Antitoxin (CELE_Y44A6D.2) in Caenorhabditis elegans [Q9XXE2]

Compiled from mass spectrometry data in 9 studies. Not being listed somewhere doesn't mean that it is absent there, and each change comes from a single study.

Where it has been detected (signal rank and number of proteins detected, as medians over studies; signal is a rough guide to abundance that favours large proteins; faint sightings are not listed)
* whole body | #1000 of 5100 (3 studies, 980 to 1100)
* whole organism | #1100 of 4100 (2 studies, 820 to 1400)
* whole animal | #1200 of 2200 (1 study)
* adult worm | #1300 of 2100 (1 study)
* young adult | #2400 of 5400 (1 study)

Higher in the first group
* day 5 vs day 1 of adulthood, wild type, in whole adult C. elegans worms: 2.1× (n=4)
* daf-2(e1370) vs wild type, both at day 15 of adulthood, in whole adult C. elegans worms: 2.8× (n=4)
* tif-1A RNAi vs control RNAi at adult day 12, in whole adult Caenorhabditis elegans worms fed E. coli HT115: 2.3× (n=5)

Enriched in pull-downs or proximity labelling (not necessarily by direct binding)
* DAF-16::TurboID pull-down vs control line pull-down, wild-type background, in streptavidin pull-downs of biotinylated proteins from whole Caenorhabditis elegans animals: quantified only in DAF-16 wild type (n=3)
* DAF-16::TurboID pull-down in daf-2(e1370) vs control line pull-down, in streptavidin pull-downs of biotinylated proteins from whole Caenorhabditis elegans animals: quantified only in DAF-16 daf-2 (n=3)